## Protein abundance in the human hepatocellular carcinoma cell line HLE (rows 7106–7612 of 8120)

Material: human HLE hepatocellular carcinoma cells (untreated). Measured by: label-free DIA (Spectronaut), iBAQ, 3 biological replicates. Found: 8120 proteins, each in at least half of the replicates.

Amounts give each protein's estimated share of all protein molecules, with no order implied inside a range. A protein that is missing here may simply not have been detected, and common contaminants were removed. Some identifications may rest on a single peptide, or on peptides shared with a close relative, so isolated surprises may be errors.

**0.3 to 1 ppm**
- ABCA13, ATP-binding cassette sub-family A member 13
- ABCB4, Phosphatidylcholine translocator ABCB4
- ABCC5, ATP-binding cassette sub-family C member 5
- ABTB2, Ankyrin repeat and BTB/POZ domain-containing protein 2
- ACBD7, Acyl-CoA-binding domain-containing protein 7
- ADGRA3, Adhesion G protein-coupled receptor A3
- ADGRG6, Adhesion G-protein coupled receptor G6
- ADPRH, ADP-ribosylhydrolase ARH1
- AEN, Apoptosis-enhancing nuclease
- AFM, Afamin
- AGPAT3, 1-acyl-sn-glycerol-3-phosphate acyltransferase gamma
- AGTPBP1, Cytosolic carboxypeptidase 1
- AHDC1, Transcription factor Gibbin
- AHI1, Jouberin
- ALDH1A3, Retinaldehyde dehydrogenase 3
- ALG14, UDP-N-acetylglucosamine transferase subunit ALG14
- ALG6, Dolichyl pyrophosphate Man9GlcNAc2 alpha-1,3-glucosyltransferase
- ALPL, Alkaline phosphatase, tissue-nonspecific isozyme
- AMBRA1, Activating molecule in BECN1-regulated autophagy protein 1
- ANGPTL3, Angiopoietin-related protein 3
- ANKK1, Ankyrin repeat and protein kinase domain-containing protein 1
- ANKRD13D, Ankyrin repeat domain-containing protein 13D
- ANKS3, Ankyrin repeat and SAM domain-containing protein 3
- AP4B1, AP-4 complex subunit beta-1
- AP5M1, AP-5 complex subunit mu-1
- APC, Adenomatous polyposis coli protein
- ARF1, ADP-ribosylation factor 1
- ARFGEF3, Brefeldin A-inhibited guanine nucleotide-exchange protein 3
- ARHGAP19, Rho GTPase-activating protein 19
- ARHGAP23, Rho GTPase-activating protein 23
- ARID4A, AT-rich interactive domain-containing protein 4A
- ARMC5, Armadillo repeat-containing protein 5
- ARVCF, Splicing regulator ARVCF
- ASAP2, Arf-GAP with SH3 domain, ANK repeat and PH domain-containing protein 2
- ASH1L, Histone-lysine N-methyltransferase ASH1L
- ASXL1, Polycomb group protein ASXL1
- ATG14, Beclin 1-associated autophagy-related key regulator
- ATP2B2, Plasma membrane calcium-transporting ATPase 2
- ATP7B, Copper-transporting ATPase 2
- ATXN1L, Ataxin-1-like
- B3GNT2, N-acetyllactosaminide beta-1,3-N-acetylglucosaminyltransferase 2
- B3GNTL1, Queuosine-tRNA galactosyltransferase
- B4GALNT1, Beta-1,4 N-acetylgalactosaminyltransferase 1
- BDP1, Transcription factor TFIIIB component B'' homolog
- BGN, Biglycan
- BNIP2, BCL2/adenovirus E1B 19 kDa protein-interacting protein 2
- BNIP3, BCL2/adenovirus E1B 19 kDa protein-interacting protein 3
- BOLA1, BolA-like protein 1
- BRCA2, Breast cancer type 2 susceptibility protein
- BRF1, Transcription factor IIIB 90 kDa subunit
- BRPF1, Peregrin
- C2, Complement C2
- C2CD2, C2 domain-containing protein 2
- C2CD2L, Phospholipid transfer protein C2CD2L
- CABIN1, Calcineurin-binding protein cabin-1
- CACNA2D1, Voltage-dependent calcium channel subunit alpha-2/delta-1
- CCDC61, Centrosomal protein CCDC61
- CCDC92, Coiled-coil domain-containing protein 92
- CCNC, Cyclin-C
- CCNT2, Cyclin-T2
- CCP110, Centriolar coiled-coil protein of 110 kDa
- CD163L1, Scavenger receptor cysteine-rich type 1 protein M160
- CDK11A, Cyclin-dependent kinase 11A
- CDR2L, Cerebellar degeneration-related protein 2-like
- CHFR, E3 ubiquitin-protein ligase CHFR
- CHST7, Carbohydrate sulfotransferase 7
- CNOT6, CCR4-NOT transcription complex subunit 6
- COLGALT2, Procollagen galactosyltransferase 2
- COP1, E3 ubiquitin-protein ligase COP1
- COQ4, Ubiquinone biosynthesis protein COQ4 homolog, mitochondrial
- CORO2B, Coronin-2B
- CPAP, Centrosomal P4.1-associated protein
- CSNK1G2, Casein kinase I isoform gamma-2
- CST11, Cystatin-11
- CTSV, Cathepsin L2
- CYFIP2, Cytoplasmic FMR1-interacting protein 2
- CYP2U1, Cytochrome P450 2U1
- CYREN, Cell cycle regulator of non-homologous end joining
- DAB2IP, Disabled homolog 2-interacting protein
- DCAF10, DDB1- and CUL4-associated factor 10
- DCAF15, DDB1- and CUL4-associated factor 15
- DCUN1D3, DCN1-like protein 3
- DDHD1, Phospholipase DDHD1
- DEF6, Differentially expressed in FDCP 6 homolog
- DENND11, DENN domain-containing protein 11
- DENND3, DENN domain-containing protein 3
- DENND6A, Protein DENND6A
- DEPDC1B, DEP domain-containing protein 1B
- DES, Desmin
- DFFB, DNA fragmentation factor subunit beta
- DGAT1, Diacylglycerol O-acyltransferase 1
- DGKH, Diacylglycerol kinase eta
- DHRS13, Dehydrogenase/reductase SDR family member 13
- DHRSX, Polyprenol dehydrogenase
- DKK1, Dickkopf-related protein 1
- DLG2, Disks large homolog 2
- DLG5, Disks large homolog 5
- DMD, Dystrophin
- DNASE1L1, Deoxyribonuclease-1-like 1
- DOCK11, Dedicator of cytokinesis protein 11
- DOLPP1, Dolichyldiphosphatase 1
- DPH3, Diphthamide biosynthesis protein 3
- DSE, Dermatan-sulfate epimerase
- DTNA, Dystrobrevin alpha
- DYNC2H1, Cytoplasmic dynein 2 heavy chain 1
- E2F4, Transcription factor E2F4
- EBF3, Transcription factor COE3
- EDEM2, ER degradation-enhancing alpha-mannosidase-like protein 2
- EEIG2, EEIG family member 2
- EFR3B, Protein EFR3 homolog B
- EID2, EP300-interacting inhibitor of differentiation 2
- EIF2AK3, Eukaryotic translation initiation factor 2-alpha kinase 3
- ELK3, ETS domain-containing protein Elk-3
- EME1, Structure-specific endonuclease subunit EME1
- ENC1, Ectoderm-neural cortex protein 1
- ENGASE, Cytosolic endo-beta-N-acetylglucosaminidase
- EPC1, Enhancer of polycomb homolog 1
- EPC2, Enhancer of polycomb homolog 2
- EPHA4, Ephrin type-A receptor 4
- EPHB4, Ephrin type-B receptor 4
- ERN1, Serine/threonine-protein kinase/endoribonuclease IRE1
- ESRRA, Steroid hormone receptor ERR1
- ETFRF1, Electron transfer flavoprotein regulatory factor 1
- ETV6, Transcription factor ETV6
- EXTL3, Exostosin-like 3
- FAM135A, Protein FAM135A
- FAM83G, Protein FAM83G
- FANCG, Fanconi anemia group G protein
- FASTKD1, FAST kinase domain-containing protein 1, mitochondrial
- FASTKD3, FAST kinase domain-containing protein 3, mitochondrial
- FBXL19, F-box/LRR-repeat protein 19
- FBXO6, F-box only protein 6
- FBXW5, F-box/WD repeat-containing protein 5
- FCSK, L-fucose kinase
- FERMT3, Fermitin family homolog 3
- FGD5, FYVE, RhoGEF and PH domain-containing protein 5
- FIG4, Polyphosphoinositide phosphatase
- FLRT3, Leucine-rich repeat transmembrane protein FLRT3
- FNIP1, Folliculin-interacting protein 1
- FNIP2, Folliculin-interacting protein 2
- FOSL2, Fos-related antigen 2
- FOXM1, Forkhead box protein M1
- FOXO3B, Forkhead box protein O3B
- FOXP4, Forkhead box protein P4
- FRAS1, Extracellular matrix organizing protein FRAS1
- FRRS1, Ferric-chelate reductase 1
- FZD6, Frizzled-6
- GARNL3, GTPase-activating Rap/Ran-GAP domain-like protein 3
- GARRE1, Granule associated Rac and RHOG effector protein 1
- GCNT1, Beta-1,3-galactosyl-O-glycosyl-glycoprotein beta-1,6-N-acetylglucosaminyltransferase
- GFRA1, GDNF family receptor alpha-1
- GGNBP2, Gametogenetin-binding protein 2
- GLI3, Transcriptional activator GLI3
- GMEB1, Glucocorticoid modulatory element-binding protein 1
- GON4L, GON-4-like protein
- GPATCH2, G patch domain-containing protein 2
- GPNMB, Transmembrane glycoprotein NMB
- GPR107, Protein GPR107
- GPSM1, G-protein-signaling modulator 1
- GSE1, Genetic suppressor element 1
- GTF2H2C, General transcription factor IIH subunit 2-like protein
- GZF1, GDNF-inducible zinc finger protein 1
- HDAC4, Histone deacetylase 4
- HDAC8, Histone deacetylase 8
- HDGFL3, Hepatoma-derived growth factor-related protein 3
- HELZ, Probable helicase with zinc finger domain
- HELZ2, 3'-5' exoribonuclease HELZ2
- HERC1, Probable E3 ubiquitin-protein ligase HERC1
- HEXIM2, Protein HEXIM2
- HMGXB4, HMG domain-containing protein 4
- HOMER1, Homer protein homolog 1
- HOOK2, Protein Hook homolog 2
- HSD3B7, 3 beta-hydroxysteroid dehydrogenase type 7
- HSPA12A, Heat shock 70 kDa protein 12A
- HSPA12B, Heat shock 70 kDa protein 12B
- ICE2, Little elongation complex subunit 2
- ID3, DNA-binding protein inhibitor ID-3
- IGF1R, Insulin-like growth factor 1 receptor
- IGSF1, Immunoglobulin superfamily member 1
- IGSF3, Immunoglobulin superfamily member 3
- IGSF8, Immunoglobulin superfamily member 8
- IL17RA, Interleukin-17 receptor A
- ING2, Inhibitor of growth protein 2
- INO80, Chromatin-remodeling ATPase INO80
- INO80B, INO80 complex subunit B
- INPP5A, Inositol polyphosphate-5-phosphatase A
- INSR, Insulin receptor
- IQCB1, IQ calmodulin-binding motif-containing protein 1
- ITGA9, Integrin alpha-9
- JMJD1C, Probable JmjC domain-containing histone demethylation protein 2C
- KANK1, KN motif and ankyrin repeat domain-containing protein 1
- KANSL3, KAT8 regulatory NSL complex subunit 3
- KAT2A, Histone acetyltransferase KAT2A
- KBTBD6, Kelch repeat and BTB domain-containing protein 6
- KCTD18, BTB/POZ domain-containing protein KCTD18
- KCTD6, BTB/POZ domain-containing protein KCTD6
- KDM2B, Lysine-specific demethylase 2B
- KDM4B, Lysine-specific demethylase 4B
- KDM5B, Lysine-specific demethylase 5B
- KDM6A, Lysine-specific demethylase 6A
- KIF18A, Kinesin-like protein KIF18A
- KIF7, Kinesin-like protein KIF7
- KLF3, Krueppel-like factor 3
- KLHL36, Kelch-like protein 36
- KLHL5, Kelch-like protein 5
- KMT2D, Histone-lysine N-methyltransferase 2D
- KMT5C, Histone-lysine N-methyltransferase KMT5C
- KYAT1, Kynurenine--oxoglutarate transaminase 1
- LAMA5, Laminin subunit alpha-5
- LIMK1, LIM domain kinase 1
- LMBRD1, Lysosomal cobalamin transport escort protein LMBD1
- LMTK2, Serine/threonine-protein kinase LMTK2
- LOXL1, Lysyl oxidase homolog 1
- LRP5, Low-density lipoprotein receptor-related protein 5
- LRRC14, Leucine-rich repeat-containing protein 14
- LRRC28, Leucine-rich repeat-containing protein 28
- LRRC8E, Volume-regulated anion channel subunit LRRC8E
- LRRK2, Leucine-rich repeat serine/threonine-protein kinase 2
- LSM11, U7 snRNA-associated Sm-like protein LSm11
- MACIR, Macrophage immunometabolism regulator
- MAD2L1BP, MAD2L1-binding protein
- MAF1, Repressor of RNA polymerase III transcription MAF1 homolog
- MAML1, Mastermind-like protein 1
- MAPKAP1, Target of rapamycin complex 2 subunit MAPKAP1
- MARCHF7, E3 ubiquitin-protein ligase MARCHF7
- MATK, Megakaryocyte-associated tyrosine-protein kinase
- MAU2, MAU2 chromatid cohesion factor homolog
- MBTPS1, Membrane-bound transcription factor site-1 protease
- MCRIP2, MAPK regulated corepressor interacting protein 2
- MCUB, Calcium uniporter regulatory subunit MCUb, mitochondrial
- MED13, Mediator of RNA polymerase II transcription subunit 13
- MED26, Mediator of RNA polymerase II transcription subunit 26
- MIER2, Mesoderm induction early response protein 2
- MOXD1, DBH-like monooxygenase protein 1
- MPP7, MAGUK p55 subfamily member 7
- MSH5, MutS protein homolog 5
- MSX2, Homeobox protein MSX-2
- MTARC2, Mitochondrial amidoxime reducing component 2
- MTCL3, Microtubule cross-linking factor 3
- MTFR2, Mitochondrial fission regulator 2
- MTMR3, Phosphatidylinositol-3,5-bisphosphate 3-phosphatase MTMR3
- MUC19, Mucin-19
- MX1, Interferon-induced GTP-binding protein Mx1
- MYO10, Unconventional myosin-X
- MYORG, Myogenesis-regulating glycosidase
- MYT1L, Myelin transcription factor 1-like protein
- NAALAD2, N-acetylated-alpha-linked acidic dipeptidase 2
- NAV3, Neuron navigator 3
- NCAM1, Neural cell adhesion molecule 1
- NCKAP5L, Nck-associated protein 5-like
- NDFIP2, NEDD4 family-interacting protein 2
- NDUFAF6, NADH dehydrogenase (ubiquinone) complex I, assembly factor 6
- NEK5, Serine/threonine-protein kinase Nek5
- NEO1, Neogenin
- NEURL4, Neuralized-like protein 4
- NFATC2, Nuclear factor of activated T-cells, cytoplasmic 2
- NHSL1, NHS-like protein 1
- NME2P1, Putative nucleoside diphosphate kinase
- NPEPL1, Probable aminopeptidase NPEPL1
- NR2F2, COUP transcription factor 2
- NRBP2, Nuclear receptor-binding protein 2
- NRCAM, Neuronal cell adhesion molecule
- NSMAF, Protein FAN
- NSUN7, Putative methyltransferase NSUN7
- NUDT18, 8-oxo-dGDP phosphatase NUDT18
- OBI1, ORC ubiquitin ligase 1
- OMA1, Metalloendopeptidase OMA1, mitochondrial
- PACRGL, PACRG-like protein
- PADI3, Protein-arginine deiminase type-3
- PAN3, PAN2-PAN3 deadenylation complex subunit PAN3
- PCDHA2, Protocadherin alpha-2
- PCTP, Phosphatidylcholine transfer protein
- PDE8A, High affinity cAMP-specific and IBMX-insensitive 3',5'-cyclic phosphodiesterase 8A
- PDK2, [Pyruvate dehydrogenase (acetyl-transferring)] kinase isozyme 2, mitochondrial
- PEAK1, Inactive tyrosine-protein kinase PEAK1
- PEX12, Peroxisome assembly protein 12
- PFKFB4, 6-phosphofructo-2-kinase/fructose-2,6-bisphosphatase 4
- PGAP4, GPI-N-acetylgalactosamine transferase PGAP4
- PHC1, Polyhomeotic-like protein 1
- PHF19, PHD finger protein 19
- PHKA1, Phosphorylase b kinase regulatory subunit alpha, skeletal muscle isoform
- PHLDB3, Pleckstrin homology-like domain family B member 3
- PIK3C2B, Phosphatidylinositol 4-phosphate 3-kinase C2 domain-containing subunit beta
- PIK3CB, Phosphatidylinositol 4,5-bisphosphate 3-kinase catalytic subunit beta isoform
- PKHD1, Fibrocystin
- PKNOX1, Homeobox protein PKNOX1
- PLCD1, 1-phosphatidylinositol 4,5-bisphosphate phosphodiesterase delta-1
- PLD2, Phospholipase D2
- PLEKHA7, Pleckstrin homology domain-containing family A member 7
- PLEKHG3, Pleckstrin homology domain-containing family G member 3
- PLEKHH2, Pleckstrin homology domain-containing family H member 2
- PLEKHM2, Pleckstrin homology domain-containing family M member 2
- PLXNA4, Plexin-A4
- POM121, Nuclear envelope pore membrane protein POM 121
- PPDPF, Pancreatic progenitor cell differentiation and proliferation factor
- PPP1R13B, Apoptosis-stimulating of p53 protein 1
- PPP1R9A, Neurabin-1
- PRAG1, Inactive tyrosine-protein kinase PRAG1
- PRG4, Proteoglycan 4
- PRSS8, Prostasin
- PTGR3, Prostaglandin reductase 3
- RAB3IL1, Guanine nucleotide exchange factor for Rab-3A
- RALGAPA1, Ral GTPase-activating protein subunit alpha-1
- RAPGEF1, Rap guanine nucleotide exchange factor 1
- RFX8, DNA-binding protein RFX8
- RFXANK, DNA-binding protein RFXANK
- RGP1, RAB6A-GEF complex partner protein 2
- RHBDF2, Inactive rhomboid protein 2
- RHOBTB3, Rho-related BTB domain-containing protein 3
- RIPOR2, Rho family-interacting cell polarization regulator 2
- RNF34, E3 ubiquitin-protein ligase RNF34
- RNF4, E3 ubiquitin-protein ligase RNF4
- RPL36A, Large ribosomal subunit protein eL42
- RREB1, Ras-responsive element-binding protein 1
- RS1, Retinoschisin
- RXYLT1, Ribitol-5-phosphate xylosyltransferase 1
- RYR3, Ryanodine receptor 3
- S100PBP, S100P-binding protein
- SAMD9, Sterile alpha motif domain-containing protein 9
- SECISBP2L, Selenocysteine insertion sequence-binding protein 2-like
- SELENOK, Selenoprotein K
- SEMA3E, Semaphorin-3E
- SEMA4C, Semaphorin-4C
- SERPINB11, Serpin B11
- SERPINB7, Serpin B7
- SERPING1, Plasma protease C1 inhibitor
- SFR1, Swi5-dependent recombination DNA repair protein 1 homolog
- SFT2D2, Vesicle transport protein SFT2B
- SGK3, Serine/threonine-protein kinase Sgk3
- SHC2, SHC-transforming protein 2
- SHQ1, Protein SHQ1 homolog
- SHROOM1, Protein Shroom1
- SIAE, Sialate O-acetylesterase
- SLC20A2, Sodium-dependent phosphate transporter 2
- SLC25A17, Peroxisomal membrane protein PMP34
- SLC25A40, Mitochondrial glutathione transporter SLC25A40
- SLC30A5, Proton-coupled zinc antiporter SLC30A5
- SLC38A9, Neutral amino acid transporter 9
- SLC41A3, Solute carrier family 41 member 3
- SLC44A2, Choline transporter-like protein 2
- SLC9A1, Sodium/hydrogen exchanger 1
- SLX4IP, Protein SLX4IP
- SMCR8, Guanine nucleotide exchange protein SMCR8
- SMYD4, Protein-lysine N-methyltransferase SMYD4
- SNAP91, Clathrin coat assembly protein AP180
- SNAPC2, snRNA-activating protein complex subunit 2
- SOCS2, Suppressor of cytokine signaling 2
- SOCS6, Suppressor of cytokine signaling 6
- SORCS3, VPS10 domain-containing receptor SorCS3
- SP4, Transcription factor Sp4
- SPIN4, Spindlin-4
- SPOP, Speckle-type POZ protein
- SPPL2B, Signal peptide peptidase-like 2B
- SPRY4, Protein sprouty homolog 4
- SPTLC3, Serine palmitoyltransferase 3
- SRD5A3, Polyprenal reductase
- SREBF2, Sterol regulatory element-binding protein 2
- SRF, Serum response factor
- SSBP4, Single-stranded DNA-binding protein 4
- STARD3, StAR-related lipid transfer protein 3
- STN1, CST complex subunit STN1
- STX11, Syntaxin-11
- STX2, Syntaxin-2
- SYT1, Synaptotagmin-1
- SYTL4, Synaptotagmin-like protein 4
- TANC1, Protein TANC1
- TANGO2, Transport and Golgi organization protein 2 homolog
- TASP1, Threonine aspartase 1
- TBC1D1, TBC1 domain family member 1
- TBC1D12, TBC1 domain family member 12
- TBC1D8B, TBC1 domain family member 8B
- TBCK, TBC domain-containing protein kinase-like protein
- TEPSIN, AP-4 complex accessory subunit Tepsin
- TFAP4, Transcription factor AP-4
- TFEB, Transcription factor EB
- TFPI2, Tissue factor pathway inhibitor 2
- THAP3, THAP domain-containing protein 3
- TLCD3A, TLC domain-containing protein 3A
- TLE4, Transducin-like enhancer protein 4
- TM4SF1, Transmembrane 4 L6 family member 1
- TMEM132A, Transmembrane protein 132A
- TMEM135, Transmembrane protein 135
- TMEM161A, Transmembrane protein 161A
- TMEM168, Transmembrane protein 168
- TMEM181, Transmembrane protein 181
- TNRC6C, Trinucleotide repeat-containing gene 6C protein
- TPST1, Protein-tyrosine sulfotransferase 1
- TRAPPC6A, Trafficking protein particle complex subunit 6A
- TRAPPC9, Trafficking protein particle complex subunit 9
- TRIM23, E3 ubiquitin-protein ligase TRIM23
- TRIM38, E3 ubiquitin-protein ligase TRIM38
- TRIM59, Tripartite motif-containing protein 59
- TRIM9, E3 ubiquitin-protein ligase TRIM9
- TRMT13, tRNA:m(4)X modification enzyme TRM13 homolog
- TRO, Trophinin
- TROAP, Tastin
- TSC1, Hamartin
- TSSK4, Testis-specific serine/threonine-protein kinase 4
- TTC14, Tetratricopeptide repeat protein 14
- TTC31, Tetratricopeptide repeat protein 31
- TTC39C, Tetratricopeptide repeat protein 39C
- TYW1, S-adenosyl-L-methionine-dependent tRNA 4-demethylwyosine synthase TYW1
- UBN1, Ubinuclein-1
- UBXN2A, UBX domain-containing protein 2A
- UGT2A2, UDP-glucuronosyltransferase 2A2
- UGT8, 2-hydroxyacylsphingosine 1-beta-galactosyltransferase
- USP37, Ubiquitin carboxyl-terminal hydrolase 37
- USP38, Ubiquitin carboxyl-terminal hydrolase 38
- USP6NL, USP6 N-terminal-like protein
- VCAN, Versican core protein
- VEZF1, Vascular endothelial zinc finger 1
- VPS8, Vacuolar protein sorting-associated protein 8 homolog
- WASHC2C, WASH complex subunit 2C
- WDR19, WD repeat-containing protein 19
- WDR35, WD repeat-containing protein 35
- WDR7, WD repeat-containing protein 7
- WDSUB1, WD repeat, SAM and U-box domain-containing protein 1
- WEE1, Wee1-like protein kinase
- WRN, Bifunctional 3'-5' exonuclease/ATP-dependent helicase WRN
- ZC3H10, Zinc finger CCCH domain-containing protein 10
- ZCCHC13, Zinc finger CCHC domain-containing protein 13
- ZDHHC17, Palmitoyltransferase ZDHHC17
- ZFHX3, Zinc finger homeobox protein 3
- ZFHX4, Zinc finger homeobox protein 4
- ZHX1, Zinc fingers and homeoboxes protein 1
- ZMIZ1, Zinc finger MIZ domain-containing protein 1
- ZMYM1, Zinc finger MYM-type protein 1
- ZNF169, Zinc finger protein 169
- ZNF277, Zinc finger protein 277
- ZNF479, Zinc finger protein 479
- ZNF48, Zinc finger protein 48
- ZNF532, Zinc finger protein 532
- ZNF564, Zinc finger protein 564
- ZNF574, Zinc finger protein 574
- ZNF592, Zinc finger protein 592
- ZNF644, Zinc finger protein 644
- ZNF669, Zinc finger protein 669
- ZNF710, Zinc finger protein 710
- ZNF771, Zinc finger protein 771
- ZNF800, Zinc finger protein 800

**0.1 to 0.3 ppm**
- ADCK5, Uncharacterized aarF domain-containing protein kinase 5
- ARHGAP32, Rho GTPase-activating protein 32
- ATF3, Cyclic AMP-dependent transcription factor ATF-3
- BBS4, BBSome complex member BBS4
- BBS7, BBSome complex member BBS7
- BCL9, B-cell CLL/lymphoma 9 protein
- CABLES1, CDK5 and ABL1 enzyme substrate 1
- CEP170B, Centrosomal protein of 170 kDa protein B
- CFI, Complement factor I
- CLCN6, H(+)/Cl(-) exchange transporter 6
- CNNM2, Metal transporter CNNM2
- DDR2, Discoidin domain-containing receptor 2
- DGKQ, Diacylglycerol kinase theta
- DNAAF2, Protein kintoun
- DTNB, Dystrobrevin beta
- DUSP1, Dual specificity protein phosphatase 1
- ERICH1, Glutamate-rich protein 1
- EVL, Ena/VASP-like protein
- FANCA, Fanconi anemia group A protein
- FGFR1OP2, FGFR1 oncogene partner 2
- FIGN, Fidgetin
- FURIN, Furin
- GPX6, Glutathione peroxidase 6
- HSPBAP1, HSPB1-associated protein 1
- HYLS1, Centriolar and ciliogenesis-associated protein HYLS1
- LARP1B, La-related protein 1B
- LEG1, Protein LEG1 homolog
- LGSN, Lengsin
- LIMD2, LIM domain-containing protein 2
- LIMK2, LIM domain kinase 2
- MAGEA1, Melanoma-associated antigen 1
- MARCHF6, E3 ubiquitin-protein ligase MARCHF6
- MED7, Mediator of RNA polymerase II transcription subunit 7
- MEF2C, Myocyte-specific enhancer factor 2C
- MFSD1, Lysosomal dipeptide transporter MFSD1
- NAV2, Neuron navigator 2
- NEBL, Nebulette
- NFATC3, Nuclear factor of activated T-cells, cytoplasmic 3
- PCDHB3, Protocadherin beta-3
- PCMTD2, Protein-L-isoaspartate O-methyltransferase domain-containing protein 2
- PLCG2, 1-phosphatidylinositol 4,5-bisphosphate phosphodiesterase gamma-2
- PRIMPOL, DNA-directed primase/polymerase protein
- RALGAPA2, Ral GTPase-activating protein subunit alpha-2
- RC3H2, Roquin-2
- RIN2, Ras and Rab interactor 2
- RMND5B, E3 ubiquitin-protein transferase RMND5B
- SAPCD2, Suppressor APC domain-containing protein 2
- SBF2, Myotubularin-related protein 13
- SC5D, Lathosterol oxidase
- SDK2, Protein sidekick-2
- SH3TC1, SH3 domain and tetratricopeptide repeat-containing protein 1
- SLC19A3, Thiamine transporter 2
- SLFN14, Protein SLFN14
- SPG11, Spatacsin
- ST3GAL5, Lactosylceramide alpha-2,3-sialyltransferase
- STC1, Stanniocalcin-1
- TOPAZ1, Protein TOPAZ1
- TOPORS, E3 ubiquitin-protein ligase Topors
- TSHZ3, Teashirt homolog 3
- UBXN2B, UBX domain-containing protein 2B
- USP30, Ubiquitin carboxyl-terminal hydrolase 30
- WASH6P, WAS protein family homolog 6
- WDR20, WD repeat-containing protein 20
- ZBTB11, Zinc finger and BTB domain-containing protein 11
- ZBTB33, Transcriptional regulator Kaiso
- ZNF316, Zinc finger protein 316
- ZNF93, Zinc finger protein 93